# Protein abundance in whole-cell lysates of Zika virus-infected human Huh7 cells [1-301 of 1808]

Huh7 human hepatoma cells were infected with Zika virus, and total cell lysates were analysed. Zika virus is a mosquito-borne flavivirus. Its positive-strand RNA genome is translated on the endoplasmic reticulum into one polyprotein. Viral and host proteases then process the polyprotein, and the virus replicates in membranes remodelled from the ER.

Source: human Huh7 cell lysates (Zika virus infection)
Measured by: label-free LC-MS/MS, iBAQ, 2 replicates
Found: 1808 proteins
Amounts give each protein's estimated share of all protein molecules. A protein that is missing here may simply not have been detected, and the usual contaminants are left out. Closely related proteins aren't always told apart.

| rank | gene name | protein | abundance (%) |
| --- | --- | --- | --- |
| 1 | H2BC14/H2BC15/H2BC9/… | Histone H2B type 1-M | 2.8 |
| 2 | H4C1 | Histone H4 | 2.7 |
| 3 | TPM4 | Tropomyosin alpha-4 chain | 2.6 |
| 4 | EEF1A1/EEF1A1P5 | Elongation factor 1-alpha 1 | 1.9 |
| 5 | TUBB4B | Tubulin beta-4B chain | 1.6 |
| 6 | ENO1 | Alpha-enolase | 1.6 |
| 7 | GAPDH | Glyceraldehyde-3-phosphate dehydrogenase | 1.6 |
| 8 | TUBA1C | Tubulin alpha-1C chain | 1.4 |
| 9 | HNRNPA1/HNRNPA1L2 | Heterogeneous nuclear ribonucleoprotein A1 | 1.4 |
| 10 | RPLP1 | Large ribosomal subunit protein P1 | 1.4 |
| 11 | UCHL1 | Ubiquitin carboxyl-terminal hydrolase isozyme L1 | 1.3 |
| 12 | PPIA | Peptidyl-prolyl cis-trans isomerase A | 1.2 |
| 13 | GSTP1 | Glutathione S-transferase P | 1.2 |
| 14 | S100P | Protein S100-P | 1.2 |
| 15 | NPM1 | Nucleophosmin | 1.2 |
| 16 | EIF5A/EIF5AL1 | Eukaryotic translation initiation factor 5A-1 | 1.1 |
| 17 | ESD | S-formylglutathione hydrolase | 1.1 |
| 18 | PRDX1 | Peroxiredoxin-1 | 1 |
| 19 | S100A6 | Protein S100-A6 | 1 |
| 20 | ALDOA | Fructose-bisphosphate aldolase A | 1 |
| 21 | HSPA8 | Heat shock cognate 71 kDa protein | 0.94 |
| 22 | VIM | Vimentin | 0.88 |
| 23 | PFN1 | Profilin-1 | 0.85 |
| 24 | HSP90AA1 | Heat shock protein HSP 90-alpha | 0.8 |
| 25 | PTMA | Prothymosin alpha | 0.73 |
| 26 | H3C15 | Histone H3.2 | 0.71 |
| 27 | ANXA2/ANXA2P2 | Annexin A2 | 0.69 |
| 28 | H2AC7/H2AC14/H2AC12/… | Histone H2A type 1-D | 0.69 |
| 29 | CFL1 | Cofilin-1 | 0.65 |
| 30 | HSP90AB1 | Heat shock protein HSP 90-beta | 0.63 |
| 31 | CALM2 | Calmodulin | 0.63 |
| 32 | PKM | Pyruvate kinase PKM | 0.62 |
| 33 | HSPA5 | Endoplasmic reticulum chaperone BiP | 0.61 |
| 34 | UBA52/UBC | Ubiquitin-ribosomal protein eL40 fusion protein | 0.6 |
| 35 | HNRNPA2B1 | Heterogeneous nuclear ribonucleoproteins A2/B1 | 0.56 |
| 36 | YWHAE | 14-3-3 protein epsilon | 0.54 |
| 37 | YWHAZ | 14-3-3 protein zeta/delta | 0.5 |
| 38 | YWHAB | 14-3-3 protein beta/alpha | 0.49 |
| 39 | S100A11 | Protein S100-A11 | 0.48 |
| 40 | RPS29 | Small ribosomal subunit protein uS14 | 0.48 |
| 41 | RPSA | Small ribosomal subunit protein uS2 | 0.45 |
| 42 | TPI1 | Triosephosphate isomerase | 0.45 |
| 43 | YWHAQ | 14-3-3 protein theta | 0.45 |
| 44 | HSP90B1 | Endoplasmin | 0.44 |
| 45 | RPLP2 | Large ribosomal subunit protein P2 | 0.43 |
| 46 | NCALD | Neurocalcin-delta | 0.41 |
| 47 | ACTB | Actin beta | 0.4 |
| 48 | YBX1 | Y-box-binding protein 1 | 0.4 |
| 49 | RPS8 | Small ribosomal subunit protein eS8 | 0.39 |
| 50 | RPS12 | Small ribosomal subunit protein eS12 | 0.38 |
| 51 | CKB | Creatine kinase B-type | 0.37 |
| 52 | PGAM1 | Phosphoglycerate mutase 1 | 0.33 |
| 53 | EIF4A1 | Eukaryotic initiation factor 4A-I | 0.33 |
| 54 | H2AZ2/H2AZ1 | Histone H2A.V | 0.32 |
| 55 | P4HB | Protein disulfide-isomerase | 0.31 |
| 56 | TUBA1B | Tubulin alpha-1B chain | 0.31 |
| 57 | EEF2 | Elongation factor 2 | 0.3 |
| 58 | RPS27 | Small ribosomal subunit protein eS27 | 0.3 |
| 59 | YWHAG | 14-3-3 protein gamma | 0.3 |
| 60 | HNRNPC | Heterogeneous nuclear ribonucleoproteins C1/C2 | 0.29 |
| 61 | RPL19 | Large ribosomal subunit protein eL19 | 0.29 |
| 62 | HSPB1 | Heat shock protein beta-1 | 0.28 |
| 63 | HNRNPL | Heterogeneous nuclear ribonucleoprotein L | 0.28 |
| 64 | VCP | Transitional endoplasmic reticulum ATPase | 0.28 |
| 65 | RPL22 | Large ribosomal subunit protein eL22 | 0.28 |
| 66 | HMGA2 | High mobility group protein HMGI-C | 0.27 |
| 67 | EEF1D | Elongation factor 1-delta | 0.27 |
| 68 | HNRNPH1 | Heterogeneous nuclear ribonucleoprotein H | 0.26 |
| 69 | H1-4 | Histone H1.4 | 0.26 |
| 70 | F7 | Coagulation factor VII | 0.26 |
| 71 | RPL7A | Large ribosomal subunit protein eL8 | 0.25 |
| 72 | RACK1 | Small ribosomal subunit protein RACK1 | 0.25 |
| 73 | HSPA1B/HSPA1A | Heat shock 70 kDa protein 1B | 0.25 |
| 74 | EEF1G | Elongation factor 1-gamma | 0.25 |
| 75 | RPL26 | Large ribosomal subunit protein uL24 | 0.24 |
| 76 | RPS27A | Ubiquitin-ribosomal protein eS31 fusion protein | 0.24 |
| 77 | RAN | GTP-binding nuclear protein Ran | 0.24 |
| 78 | CDK1 | Cyclin-dependent kinase 1 | 0.24 |
| 79 | LDHA | L-lactate dehydrogenase A chain | 0.23 |
| 80 | HNRNPD | Heterogeneous nuclear ribonucleoprotein D0 | 0.23 |
| 81 | TUBB | Tubulin beta chain | 0.23 |
| 82 | PEBP1 | Phosphatidylethanolamine-binding protein 1 | 0.23 |
| 83 | RPS28 | Small ribosomal subunit protein eS28 | 0.23 |
| 84 | SET/SETSIP | Protein SET | 0.23 |
| 85 | MARCKSL1 | MARCKS-related protein | 0.23 |
| 86 | ACTBL2 | Beta-actin-like protein 2 | 0.23 |
| 87 | TUBB8 | Tubulin beta-8 chain | 0.23 |
| 88 | RPL18 | Large ribosomal subunit protein eL18 | 0.22 |
| 89 | CLIC1 | Chloride intracellular channel protein 1 | 0.22 |
| 90 | PDIA3 | Protein disulfide-isomerase A3 | 0.21 |
| 91 | RPS15 | Small ribosomal subunit protein uS19 | 0.21 |
| 92 | ERH | Enhancer of rudimentary homolog | 0.2 |
| 93 | RPS14 | Small ribosomal subunit protein uS11 | 0.2 |
| 94 | HNRNPK | Heterogeneous nuclear ribonucleoprotein K | 0.2 |
| 95 | RPL30 | Large ribosomal subunit protein eL30 | 0.2 |
| 96 | MYL6 | Myosin light polypeptide 6 | 0.2 |
| 97 | RPL10 | Large ribosomal subunit protein uL16 | 0.19 |
| 98 | RTN4 | Reticulon-4 | 0.19 |
| 99 | TUBB2B | Tubulin beta-2B chain | 0.19 |
| 100 | RPL36 | Large ribosomal subunit protein eL36 | 0.18 |
| 101 | RPS17 | Small ribosomal subunit protein eS17 | 0.18 |
| 102 | RPS21 | Small ribosomal subunit protein eS21 | 0.18 |
| 103 | CAPZB | F-actin-capping protein subunit beta | 0.18 |
| 104 | ACTR3 | Actin-related protein 3 | 0.18 |
| 105 | RPL23A | Large ribosomal subunit protein uL23 | 0.18 |
| 106 | RPL27A | Large ribosomal subunit protein uL15 | 0.18 |
| 107 | NCL | Nucleolin | 0.17 |
| 108 | PGK1 | Phosphoglycerate kinase 1 | 0.17 |
| 109 | SLC25A3 | Solute carrier family 25 member 3 | 0.17 |
| 110 | GANAB | Neutral alpha-glucosidase AB | 0.17 |
| 111 | PCBP1 | Poly(rC)-binding protein 1 | 0.17 |
| 112 | HMGB1 | High mobility group protein B1 | 0.17 |
| 113 | H2BC21/H2BC3/H2BC17/… | Histone H2B type 2-E | 0.16 |
| 114 | MIF | Macrophage migration inhibitory factor | 0.16 |
| 115 | RPS3A | Small ribosomal subunit protein eS1 | 0.16 |
| 116 | RPL38 | Large ribosomal subunit protein eL38 | 0.16 |
| 117 | NAP1L1 | Nucleosome assembly protein 1-like 1 | 0.16 |
| 118 | RPL13 | Large ribosomal subunit protein eL13 | 0.16 |
| 119 | XRCC5 | X-ray repair cross-complementing protein 5 | 0.16 |
| 120 | RPL14 | Large ribosomal subunit protein eL14 | 0.16 |
| 121 | TAGLN2 | Transgelin-2 | 0.16 |
| 122 | UGDH | UDP-glucose 6-dehydrogenase | 0.16 |
| 123 | RPS23 | Small ribosomal subunit protein uS12 | 0.16 |
| 124 | NME2 | Nucleoside diphosphate kinase B | 0.16 |
| 125 | RPL27 | Large ribosomal subunit protein eL27 | 0.16 |
| 126 | RPL8 | Large ribosomal subunit protein uL2 | 0.16 |
| 127 | RPL5 | Large ribosomal subunit protein uL18 | 0.15 |
| 128 | CBX3 | Chromobox protein homolog 3 | 0.15 |
| 129 | RPL3 | Large ribosomal subunit protein uL3 | 0.15 |
| 130 | RANBP1 | Ran-specific GTPase-activating protein | 0.15 |
| 131 | RPL15 | Large ribosomal subunit protein eL15 | 0.15 |
| 132 | EIF3F | Eukaryotic translation initiation factor 3 subunit F | 0.15 |
| 133 | HNRNPAB | Heterogeneous nuclear ribonucleoprotein A/B | 0.14 |
| 134 | ERP29 | Endoplasmic reticulum resident protein 29 | 0.14 |
| 135 | DNAJB2/ATP5F1A | DnaJ homolog subfamily B member 2 | 0.14 |
| 136 | CCT5 | T-complex protein 1 subunit epsilon | 0.14 |
| 137 | RPS24 | Small ribosomal subunit protein eS24 | 0.14 |
| 138 | FLNA | Filamin-A | 0.14 |
| 139 | MARCKS | Myristoylated alanine-rich C-kinase substrate | 0.14 |
| 140 | LASP1 | LIM and SH3 domain protein 1 | 0.14 |
| 141 | RPL7 | Large ribosomal subunit protein uL30 | 0.14 |
| 142 | H2AC6/H2AC25/H2AC4 | Histone H2A type 1-C | 0.13 |
| 143 | RPS6 | Small ribosomal subunit protein eS6 | 0.13 |
| 144 | CCT2 | T-complex protein 1 subunit beta | 0.13 |
| 145 | PDIA6 | Protein disulfide-isomerase A6 | 0.13 |
| 146 | ARF1 | ADP-ribosylation factor 1 | 0.13 |
| 147 | RPL21 | Large ribosomal subunit protein eL21 | 0.13 |
| 148 | RPL6 | Large ribosomal subunit protein eL6 | 0.13 |
| 149 | RPLP0/RPLP0P6 | Large ribosomal subunit protein uL10 | 0.13 |
| 150 | TXN | Thioredoxin | 0.13 |
| 151 | RPS18 | Small ribosomal subunit protein uS13 | 0.13 |
| 152 | VDAC1 | Non-selective voltage-gated ion channel VDAC1 | 0.13 |
| 153 | ACTG1 | Actin gamma 1 | 0.13 |
| 154 | RPL32 | Large ribosomal subunit protein eL32 | 0.13 |
| 155 | SNRPD1 | Small nuclear ribonucleoprotein Sm D1 | 0.13 |
| 156 | RPL39P5/RPL39 | Putative ribosomal protein eL39-like 5 | 0.12 |
| 157 | RPL23 | Large ribosomal subunit protein uL14 | 0.12 |
| 158 | FKBP1A | Peptidyl-prolyl cis-trans isomerase FKBP1A | 0.12 |
| 159 | RPS25 | Small ribosomal subunit protein eS25 | 0.12 |
| 160 | ALDH1A1 | Aldehyde dehydrogenase 1A1 | 0.12 |
| 161 | RPN2 | Dolichyl-diphosphooligosaccharide--protein glycosyltransferase subunit 2 | 0.12 |
| 162 | RPL24 | Large ribosomal subunit protein eL24 | 0.12 |
| 163 | RPL35 | Large ribosomal subunit protein uL29 | 0.12 |
| 164 | TKT | Transketolase | 0.12 |
| 165 | TPM3 | Tropomyosin alpha-3 chain | 0.12 |
| 166 | WDR1 | WD repeat-containing protein 1 | 0.12 |
| 167 | SOD1 | Superoxide dismutase [Cu-Zn] | 0.12 |
| 168 | DPY30 | Protein dpy-30 homolog | 0.12 |
| 169 | RPL18A | Large ribosomal subunit protein eL20 | 0.12 |
| 170 | PTGES3 | Prostaglandin E synthase 3 | 0.12 |
| 171 | PARK7 | Parkinson disease protein 7 | 0.11 |
| 172 | PGD/RND2 | 6-phosphogluconate dehydrogenase, decarboxylating | 0.11 |
| 173 | DSTN | Destrin | 0.11 |
| 174 | RAB1B | Ras-related protein Rab-1B | 0.11 |
| 175 | FASN | Fatty acid synthase | 0.11 |
| 176 | S100A10 | Protein S100-A10 | 0.11 |
| 177 | SRSF3 | Serine/arginine-rich splicing factor 3 | 0.11 |
| 178 | RPL10A | Large ribosomal subunit protein uL1 | 0.11 |
| 179 | ATP6V1A | V-type proton ATPase catalytic subunit A | 0.11 |
| 180 | RPL31 | Large ribosomal subunit protein eL31 | 0.11 |
| 181 | NONO | Non-POU domain-containing octamer-binding protein | 0.11 |
| 182 | CALR | Calreticulin | 0.11 |
| 183 | AKR1C1 | Aldo-keto reductase family 1 member C1 | 0.11 |
| 184 | PRDX4 | Peroxiredoxin-4 | 0.11 |
| 185 | RPS3 | Small ribosomal subunit protein uS3 | 0.11 |
| 186 | CANX | Calnexin | 0.11 |
| 187 | RPS19 | Small ribosomal subunit protein eS19 | 0.1 |
| 188 | IGF2BP1 | Insulin-like growth factor 2 mRNA-binding protein 1 | 0.1 |
| 189 | RPS5 | Small ribosomal subunit protein uS7 | 0.1 |
| 190 | RPL34 | Large ribosomal subunit protein eL34 | 0.1 |
| 191 | DBI | Acyl-CoA-binding protein | 0.1 |
| 192 | ACTN4 | Alpha-actinin-4 | 0.1 |
| 193 | SLC25A6 | ADP/ATP translocase 3 | 0.1 |
| 194 | AHCY | Adenosylhomocysteinase | 0.1 |
| 195 | MYH9 | Myosin-9 | 0.1 |
| 196 | RPS7 | Small ribosomal subunit protein eS7 | 0.1 |
| 197 | RHOC | Rho-related GTP-binding protein RhoC | 0.1 |
| 198 | RPL11 | Large ribosomal subunit protein uL5 | 0.099 |
| 199 | MYL12A/MYL12B/MYL9 | Myosin regulatory light chain 12A | 0.099 |
| 200 | RPN1 | Dolichyl-diphosphooligosaccharide--protein glycosyltransferase subunit 1 | 0.099 |
| 201 | RPL29 | Large ribosomal subunit protein eL29 | 0.099 |
| 202 | EIF6 | Eukaryotic translation initiation factor 6 | 0.096 |
| 203 | RPS20 | Small ribosomal subunit protein uS10 | 0.095 |
| 204 | RPL28 | Large ribosomal subunit protein eL28 | 0.095 |
| 205 | RPS2 | Small ribosomal subunit protein uS5 | 0.095 |
| 206 | TCP1 | T-complex protein 1 subunit alpha | 0.094 |
| 207 | RPL13A | Large ribosomal subunit protein uL13 | 0.094 |
| 208 | SPTAN1 | Spectrin alpha chain, non-erythrocytic 1 | 0.093 |
| 209 | CCT4 | T-complex protein 1 subunit delta | 0.093 |
| 210 | HSD17B10 | 3-hydroxyacyl-CoA dehydrogenase type-2 | 0.092 |
| 211 | PHB1 | Prohibitin 1 | 0.091 |
| 212 | RPS26/RPS26P11 | Small ribosomal subunit protein eS26 | 0.09 |
| 213 | HNRNPA3 | Heterogeneous nuclear ribonucleoprotein A3 | 0.09 |
| 214 | CCT6A | T-complex protein 1 subunit zeta | 0.09 |
| 215 | NIPSNAP1 | Protein NipSnap homolog 1 | 0.089 |
| 216 | RPL17 | Large ribosomal subunit protein uL22 | 0.088 |
| 217 | RPS15A | Small ribosomal subunit protein uS8 | 0.087 |
| 218 | SERPINH1 | Serpin H1 | 0.087 |
| 219 | YPEL5 | Protein yippee-like 5 | 0.086 |
| 220 | ARHGDIA | Rho GDP-dissociation inhibitor 1 | 0.086 |
| 221 | SNRPF | Small nuclear ribonucleoprotein F | 0.086 |
| 222 | PRKCSH | Glucosidase 2 subunit beta | 0.085 |
| 223 | RPS11 | Small ribosomal subunit protein uS17 | 0.085 |
| 224 | HNRNPM | Heterogeneous nuclear ribonucleoprotein M | 0.085 |
| 225 | ANXA5 | Annexin A5 | 0.084 |
| 226 | SRSF2 | Serine/arginine-rich splicing factor 2 | 0.084 |
| 227 | KPNA4 | Importin subunit alpha-3 | 0.083 |
| 228 | SRSF1 | Serine/arginine-rich splicing factor 1 | 0.082 |
| 229 | EEF1B2 | Elongation factor 1-beta | 0.082 |
| 230 | PAICS | Bifunctional phosphoribosylaminoimidazole carboxylase/phosphoribosylaminoimidazole succinocarboxamide synthetase | 0.081 |
| 231 | PABPC1 | Polyadenylate-binding protein 1 | 0.081 |
| 232 | TPT1 | Translationally-controlled tumor protein | 0.08 |
| 233 | TUBB6 | Tubulin beta-6 chain | 0.08 |
| 234 | ANXA1 | Annexin A1 | 0.08 |
| 235 | CCT7 | T-complex protein 1 subunit eta | 0.079 |
| 236 | RPL4 | Large ribosomal subunit protein uL4 | 0.078 |
| 237 | KPNB1 | Importin subunit beta-1 | 0.078 |
| 238 | ATP5MF | ATP synthase F(0) complex subunit f, mitochondrial | 0.077 |
| 239 | ANP32A | Acidic leucine-rich nuclear phosphoprotein 32 family member A | 0.077 |
| 240 | RAB6A/RAB6B | Ras-related protein Rab-6A | 0.077 |
| 241 | CAPZA1 | F-actin-capping protein subunit alpha-1 | 0.077 |
| 242 | CTSD | Cathepsin D | 0.077 |
| 243 | VDAC2 | Non-selective voltage-gated ion channel VDAC2 | 0.076 |
| 244 | RPL12 | Large ribosomal subunit protein uL11 | 0.076 |
| 245 | ATIC | Bifunctional purine biosynthesis protein ATIC | 0.075 |
| 246 | DBN1 | Drebrin | 0.075 |
| 247 | RPL37A | Large ribosomal subunit protein eL43 | 0.075 |
| 248 | CKAP4 | Cytoskeleton-associated protein 4 | 0.074 |
| 249 | PRDX6 | Peroxiredoxin-6 | 0.074 |
| 250 | CCT8 | T-complex protein 1 subunit theta | 0.074 |
| 251 | APEX1 | DNA repair nuclease/redox regulator APEX1 | 0.074 |
| 252 | FLNC | Filamin-C | 0.074 |
| 253 | SERBP1 | SERPINE1 mRNA-binding protein 1 | 0.074 |
| 254 | SNRPD3 | Small nuclear ribonucleoprotein Sm D3 | 0.073 |
| 255 | RPL9 | Large ribosomal subunit protein uL6 | 0.073 |
| 256 | PDIA4 | Protein disulfide-isomerase A4 | 0.072 |
| 257 | RAB7A | Ras-related protein Rab-7a | 0.072 |
| 258 | HNRNPU | Heterogeneous nuclear ribonucleoprotein U | 0.072 |
| 259 | FBXO2 | F-box only protein 2 | 0.072 |
| 260 | SH3BGRL3 | SH3 domain-binding glutamic acid-rich-like protein 3 | 0.071 |
| 261 | GNB1 | Guanine nucleotide-binding protein G(I)/G(S)/G(T) subunit beta-1 | 0.071 |
| 262 | SKP1 | S-phase kinase-associated protein 1 | 0.071 |
| 263 | SRSF7 | Serine/arginine-rich splicing factor 7 | 0.071 |
| 264 | CYB5B | Cytochrome b5 type B | 0.071 |
| 265 | PSMC4 | 26S proteasome regulatory subunit 6B | 0.07 |
| 266 | ATL3 | Atlastin-3 | 0.069 |
| 267 | VDAC3 | Non-selective voltage-gated ion channel VDAC3 | 0.069 |
| 268 | DDOST | Dolichyl-diphosphooligosaccharide--protein glycosyltransferase 48 kDa subunit | 0.068 |
| 269 | HSPA4 | Heat shock 70 kDa protein 4 | 0.067 |
| 270 | MAPRE1 | Microtubule-associated protein RP/EB family member 1 | 0.067 |
| 271 | PA2G4 | Proliferation-associated protein 2G4 | 0.066 |
| 272 | RAB11B | Ras-related protein Rab-11B | 0.066 |
| 273 | SLC26A3/MDH2 | Chloride anion exchanger | 0.066 |
| 274 | SYNCRIP | Heterogeneous nuclear ribonucleoprotein Q | 0.066 |
| 275 | RPS9 | Small ribosomal subunit protein uS4 | 0.065 |
| 276 | DPP3 | Dipeptidyl peptidase 3 | 0.065 |
| 277 | RPS13 | Small ribosomal subunit protein uS15 | 0.065 |
| 278 | SSR4 | Translocon-associated protein subunit delta | 0.065 |
| 279 | RPS10 | Small ribosomal subunit protein eS10 | 0.065 |
| 280 | PPIB | Peptidyl-prolyl cis-trans isomerase B | 0.064 |
| 281 | GPI | Glucose-6-phosphate isomerase | 0.063 |
| 282 | PPA1 | Inorganic pyrophosphatase | 0.062 |
| 283 | U2AF1/SPTBN1 | Splicing factor U2AF 35 kDa subunit | 0.062 |
| 284 | HSPH1 | Heat shock protein 105 kDa | 0.062 |
| 285 | VIL1 | Villin-1 | 0.061 |
| 286 | NME1 | Nucleoside diphosphate kinase A | 0.061 |
| 287 | DHCR24 | Delta(24)-sterol reductase | 0.061 |
| 288 | GCHFR/PRDX3 | GTP cyclohydrolase 1 feedback regulatory protein | 0.06 |
| 289 | EBP | EBP cholestenol delta-isomerase | 0.06 |
| 290 | ETFB | Electron transfer flavoprotein subunit beta | 0.059 |
| 291 | ATP1A1 | Sodium/potassium-transporting ATPase subunit alpha-1 | 0.059 |
| 292 | FAU | Ubiquitin-like FUBI-ribosomal protein eS30 fusion protein | 0.058 |
| 293 | PDLIM1 | PDZ and LIM domain protein 1 | 0.058 |
| 294 | NUTF2 | Nuclear transport factor 2 | 0.058 |
| 295 | LMNB1 | Lamin-B1 | 0.058 |
| 296 | FUS | RNA-binding protein FUS | 0.058 |
| 297 | DDX39B | Spliceosome RNA helicase DDX39B | 0.057 |
| 298 | SEC13 | Protein SEC13 homolog | 0.056 |
| 299 | BSG | Basigin | 0.056 |
| 300 | PSMA4 | Proteasome subunit alpha type-4 | 0.056 |
| 301 | NQO1 | NAD(P)H dehydrogenase [quinone] 1 | 0.056 |

Histones H2B and H4 head the list. They are followed by tropomyosin 4, tubulins, glycolytic enzymes, elongation factor 1-alpha, several 14-3-3 isoforms and the S100 proteins S100P, S100A6 and S100A11. Values are each protein's share of the total iBAQ signal in the sample, not absolute amounts.